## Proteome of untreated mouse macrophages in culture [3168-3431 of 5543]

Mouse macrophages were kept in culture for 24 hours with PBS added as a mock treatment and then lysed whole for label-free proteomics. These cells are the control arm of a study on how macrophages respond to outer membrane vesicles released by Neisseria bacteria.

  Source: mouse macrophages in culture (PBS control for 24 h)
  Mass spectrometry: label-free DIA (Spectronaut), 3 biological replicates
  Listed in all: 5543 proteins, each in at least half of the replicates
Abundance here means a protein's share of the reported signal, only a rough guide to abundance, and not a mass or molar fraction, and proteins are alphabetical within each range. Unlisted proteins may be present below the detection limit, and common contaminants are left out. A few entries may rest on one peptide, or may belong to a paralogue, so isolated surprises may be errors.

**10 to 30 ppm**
gene	name
Aak1	AP2-associated protein kinase 1
Acot8	Acyl-coenzyme A thioesterase 8
Adap2	Arf-GAP with dual PH domain-containing protein 2
Adi1	Acireductone dioxygenase
Ado	2-aminoethanethiol dioxygenase
Agfg2	Arf-GAP domain and FG repeat-containing protein 2
Akap13	A-kinase anchor protein 13
Anapc5	Anaphase-promoting complex subunit 5
Ankrd13a	Ankyrin repeat domain-containing protein 13A
Ano10	Anoctamin-10
Antxr2	Anthrax toxin receptor 2
Ap5b1	AP-5 complex subunit beta-1
Arhgef10l	Rho guanine nucleotide exchange factor 10-like protein
Arhgef12	Rho guanine nucleotide exchange factor 12
Arl6ip1	ADP-ribosylation factor-like protein 6-interacting protein 1
Asf1b	Histone chaperone ASF1B
Atp2a3	Sarcoplasmic/endoplasmic reticulum calcium ATPase 3
Atp6ap2	Renin receptor
Atrx	Transcriptional regulator ATRX
Aurkb	Aurora kinase B
Bag5	BAG family molecular chaperone regulator 5
Bckdk	Branched-chain alpha-ketoacid dehydrogenase kinase
Brd4	Bromodomain-containing protein 4
Bst1	ADP-ribosyl cyclase/cyclic ADP-ribose hydrolase 2
C1qc	Complement C1q subcomponent subunit C
Cacul1	CDK2-associated and cullin domain-containing protein 1
Carm1	Histone-arginine methyltransferase CARM1
Casp7	Caspase-7
Cbr4	3-oxoacyl-[acyl-carrier-protein] reductase
Ccdc134	Coiled-coil domain-containing protein 134
Ccdc9	Coiled-coil domain-containing protein 9
Cd84	SLAM family member 5
Cdca8	Borealin
Cdk6	Cyclin-dependent kinase 6
Celf1	CUGBP Elav-like family member 1
Cemip2	Cell surface hyaluronidase
Cenpv	Centromere protein V
Cep55	Centrosomal protein of 55 kDa
Cers6	Ceramide synthase 6
Cfb	Complement factor B
Chid1	Chitinase domain-containing protein 1
Clip2	CAP-Gly domain-containing linker protein 2
Cln8	Protein CLN8
Clpp	ATP-dependent Clp protease proteolytic subunit, mitochondrial
Cnot7	CCR4-NOT transcription complex subunit 7
Cog1	Conserved oligomeric Golgi complex subunit 1
Commd4	COMM domain-containing protein 4
Cpped1	Serine/threonine-protein phosphatase CPPED1
Cpsf4	Cleavage and polyadenylation specificity factor subunit 4
Crebbp	Histone lysine acetyltransferase CREBBP
Cryz	Quinone oxidoreductase
Cryzl1	Quinone oxidoreductase-like protein 1
Ctc1	CST complex subunit CTC1
Ctso	Cathepsin O
Cul5	Cullin-5
Cyba	Cytochrome b-245 light chain
Czib	CXXC motif containing zinc binding protein
Dag1	Dystroglycan 1
Dars2	Aspartate--tRNA ligase, mitochondrial
Dcaf8	DDB1- and CUL4-associated factor 8
Ddx31	ATP-dependent DNA helicase DDX31
Ddx50	ATP-dependent RNA helicase DDX50
Ddx54	ATP-dependent RNA helicase DDX54
Derl3	Derlin-3
Dhodh	Dihydroorotate dehydrogenase (quinone), mitochondrial
Dhrs3	Short-chain dehydrogenase/reductase 3
Dhx29	ATP-dependent RNA helicase DHX29
Dhx58	ATP-dependent RNA helicase DHX58
Dimt1	Dimethyladenosine transferase
Dnph1	5-hydroxymethyl-dUMP N-hydrolase
Dok1	Docking protein 1
Dst	Dystonin
Dtx3l	E3 ubiquitin-protein ligase DTX3L
Dtymk	Thymidylate kinase
Ehd3	EH domain-containing protein 3
Ei24	Etoposide-induced protein 2.4
Eipr1	EARP and GARP complex-interacting protein 1
Emc6	ER membrane protein complex subunit 6
Emg1	Ribosomal RNA small subunit methyltransferase NEP1
Eml4	Echinoderm microtubule-associated protein-like 4
Exoc6b	Exocyst complex component 6B
Exog	Nuclease EXOG, mitochondrial
Fam234a	Protein FAM234A
Fam91a1	Protein FAM91A1
Fbxo38	F-box only protein 38
Fchsd2	F-BAR and double SH3 domains protein 2
Fcsk	L-fucose kinase
Fdx2	Ferredoxin-2, mitochondrial
Fyn	Tyrosine-protein kinase Fyn
Gamt	Guanidinoacetate N-methyltransferase
Gde1	Glycerophosphodiester phosphodiesterase 1
Gfm2	Ribosome-releasing factor 2, mitochondrial
Ggcx	Vitamin K-dependent gamma-carboxylase
Gmpr2	GMP reductase 2
Golga3	Golgin subfamily A member 3
Gpat4	Glycerol-3-phosphate acyltransferase 4
Gpx4	Phospholipid hydroperoxide glutathione peroxidase GPX4
Gsta3	Glutathione S-transferase A3
Gtf2e1	General transcription factor IIE subunit 1
Hdhd5	Haloacid dehalogenase-like hydrolase domain-containing 5
Hs2st1	Heparan sulfate 2-O-sulfotransferase 1
Hsbp1	Heat shock factor-binding protein 1
Il16	Pro-interleukin-16
Imp3	U3 small nucleolar ribonucleoprotein protein IMP3
Ints1	Integrator complex subunit 1
IntS13	Integrator complex subunit 13
Ints14	Integrator complex subunit 14
Irf3	Interferon regulatory factor 3
Itch	E3 ubiquitin-protein ligase Itchy
Itprid2	Protein ITPRID2
Jagn1	Protein jagunal homolog 1
Jun	Transcription factor Jun
Kif2c	Kinesin-like protein KIF2C
Kif3a	Kinesin-like protein KIF3A
Kifc1	Kinesin-like protein KIFC1
Krr1	KRR1 small subunit processome component homolog
Kti12	Protein KTI12 homolog
Ktn1	Kinectin
Lancl1	Glutathione S-transferase LANCL1
Ldlrap1	Low density lipoprotein receptor adapter protein 1
Lig3	DNA ligase 3
Limd2	LIM domain-containing protein 2
Lmf1	Lipase maturation factor 1
Lonp2	Lon protease homolog 2, peroxisomal
Lrrc57	Leucine-rich repeat-containing protein 57
Ltn1	E3 ubiquitin-protein ligase listerin
Luc7l	Putative RNA-binding protein Luc7-like 1
Lztfl1	Leucine zipper transcription factor-like protein 1
Mafg	Transcription factor MafG
Mapk9	Mitogen-activated protein kinase 9
Mapkapk2	MAP kinase-activated protein kinase 2
Mboat7	Membrane-bound acylglycerophosphatidylinositol O-acyltransferase MBOAT7
Mccc1	Methylcrotonoyl-CoA carboxylase subunit alpha, mitochondrial
Mcrip1	Mapk-regulated corepressor-interacting protein 1
Med15	Mediator of RNA polymerase II transcription subunit 15
Mettl16	RNA N(6)-adenosine-methyltransferase METTL16
Mfsd1	Lysosomal dipeptide transporter MFSD1
Mindy3	Ubiquitin carboxyl-terminal hydrolase MINDY-3
Mix23	Protein MIX23
Mob4	MOB-like protein phocein
Morf4l1	Mortality factor 4-like protein 1
Mrps17	Small ribosomal subunit protein uS17m
Mrps18b	Small ribosomal subunit protein mS40
Mrps21	Small ribosomal subunit protein bS21m
Mrps31	Small ribosomal subunit protein mS31
Mrrf	Ribosome-recycling factor, mitochondrial
Msto1	Protein misato homolog 1
Mta1	Metastasis-associated protein MTA1
Mtap	S-methyl-5'-thioadenosine phosphorylase
Mtfr1l	Mitochondrial fission regulator 1-like
Mtmr10	Myotubularin-related protein 10
Mtmr9	Myotubularin-related protein 9
Ncapd3	Condensin-2 complex subunit D3
Ndrg3	Protein NDRG3
Nek9	Serine/threonine-protein kinase Nek9
Nemf	Ribosome quality control complex subunit NEMF
Nfs1	Cysteine desulfurase
Nfyc	Nuclear transcription factor Y subunit gamma
Nit1	Deaminated glutathione amidase
Nrbp1	Nuclear receptor-binding protein
Nt5dc1	5'-nucleotidase domain-containing protein 1
Nudt16l1	Tudor-interacting repair regulator protein
Nudt2	Bis(5'-nucleosyl)-tetraphosphatase [asymmetrical]
Nup210	Nuclear pore membrane glycoprotein 210
Osgep	tRNA N6-adenosine threonylcarbamoyltransferase
Otulin	Ubiquitin thioesterase otulin
Pag1	Phosphoprotein associated with glycosphingolipid-enriched microdomains 1
Pdcl	Phosducin-like protein
Pdpr	Pyruvate dehydrogenase phosphatase regulatory subunit, mitochondrial
Pgam2	Phosphoglycerate mutase 2
Pgm2l1	Glucose 1,6-bisphosphate synthase
Pgpep1	Pyroglutamyl-peptidase 1
Pip4p2	Type 2 phosphatidylinositol 4,5-bisphosphate 4-phosphatase
Plac8	Placenta-specific gene 8 protein
Polr2g	DNA-directed RNA polymerase II subunit RPB7
Ppil4	Peptidyl-prolyl cis-trans isomerase-like 4
Prkar2b	cAMP-dependent protein kinase type II-beta regulatory subunit
Prpsap1	Phosphoribosyl pyrophosphate synthase-associated protein 1
Prxl2b	Prostamide/prostaglandin F synthase
Psme4	Proteasome activator complex subunit 4
Ptges2	Prostaglandin E synthase 2
Ptgr2	Prostaglandin reductase 2
Ptp4a1	Protein tyrosine phosphatase type IVA 1
Pwp1	Periodic tryptophan protein 1 homolog
Q3UE31	Uncharacterized protein KIAA0930 homolog
Q6PIU9	Uncharacterized protein FLJ45252 homolog
Rabac1	Prenylated Rab acceptor protein 1
Rabgap1	Rab GTPase-activating protein 1
Racgap1	Rac GTPase-activating protein 1
Raf1	RAF proto-oncogene serine/threonine-protein kinase
Rbbp7	Histone-binding protein RBBP7
Rbm26	RNA-binding protein 26
Rbm47	RNA-binding protein 47
Rcsd1	CapZ-interacting protein
Reep3	Receptor expression-enhancing protein 3
Retreg1	Reticulophagy regulator 1
Retreg2	Reticulophagy regulator 2
Riox2	Ribosomal oxygenase 2
Rnf40	E3 ubiquitin-protein ligase BRE1B
Rpl7l1	Large ribosomal subunit protein uL30-like 1
Rpp25l	Ribonuclease P protein subunit p25-like protein
Rprd1a	Regulation of nuclear pre-mRNA domain-containing protein 1A
Rrp1b	Ribosomal RNA processing protein 1 homolog B
Rtf2	Replication termination factor 2
Samd4b	Protein Smaug homolog 2
Sbf1	Myotubularin-related protein 5
Scyl2	SCY1-like protein 2
Serhl	Serine hydrolase-like protein
Shoc2	Leucine-rich repeat protein SHOC-2
Slc16a10	Monocarboxylate transporter 10
Slc35e1	Solute carrier family 35 member E1
Slc7a2	Cationic amino acid transporter 2
Smdt1	Essential MCU regulator, mitochondrial
Smpd4	Sphingomyelin phosphodiesterase 4
Snx7	Sorting nexin-7
Spast	Spastin
Srek1	Splicing regulatory glutamine/lysine-rich protein 1
Stat5a	Signal transducer and activator of transcription 5A
Stau1	Double-stranded RNA-binding protein Staufen homolog 1
Steep1	STING ER exit protein
Tango2	Transport and Golgi organization 2 homolog
Tax1bp3	Tax1-binding protein 3
Tbc1d1	TBC1 domain family member 1
Tbc1d22a	TBC1 domain family member 22A
Tbc1d9b	TBC1 domain family member 9B
Tbl3	Transducin beta-like protein 3
Tex2	Testis-expressed protein 2
Timm17b	Mitochondrial import inner membrane translocase subunit Tim17-B
Tiprl	TIP41-like protein
Tjp2	Tight junction protein 2
Tkfc	Triokinase/FMN cyclase
Tmed1	Transmembrane emp24 domain-containing protein 1
Tmem11	Transmembrane protein 11, mitochondrial
Tmem260	Protein O-mannosyl-transferase TMEM260
Tmem263	Transmembrane protein 263
Tmlhe	Trimethyllysine dioxygenase, mitochondrial
Tnpo2	Transportin-2
Tomm6	Mitochondrial import receptor subunit TOM6 homolog
Tor4a	Torsin-4A
Tpm2	Tropomyosin beta chain
Tpx2	Targeting protein for Xklp2
Trappc6b	Trafficking protein particle complex subunit 6B
Trim56	E3 ubiquitin-protein ligase TRIM56
Trmt10c	tRNA methyltransferase 10 homolog C
Tssc4	U5 small nuclear ribonucleoprotein TSSC4
Ttc27	Tetratricopeptide repeat protein 27
Txnip	Thioredoxin-interacting protein
Txnl4a	Thioredoxin-like protein 4A
Uba5	Ubiquitin-like modifier-activating enzyme 5
Ube2l6	Ubiquitin/ISG15-conjugating enzyme E2 L6
Ubr2	E3 ubiquitin-protein ligase UBR2
Uck2	Uridine-cytidine kinase 2
Uprt	Uracil phosphoribosyltransferase homolog
Uqcc2	Ubiquinol-cytochrome c reductase complex assembly factor 2
Urb1	Nucleolar pre-ribosomal-associated protein 1
Usp47	Ubiquitin carboxyl-terminal hydrolase 47
Vmp1	Vacuole membrane protein 1
Vps50	Syndetin
Wdr6	tRNA (34-2'-O)-methyltransferase regulator WDR6
Wdsub1	WD repeat, SAM and U-box domain-containing protein 1
Xpo5	Exportin-5
Ythdc2	3'-5' RNA helicase YTHDC2
Znfx1	NFX1-type zinc finger-containing protein 1
Zzef1	Zinc finger ZZ-type and EF-hand domain-containing protein 1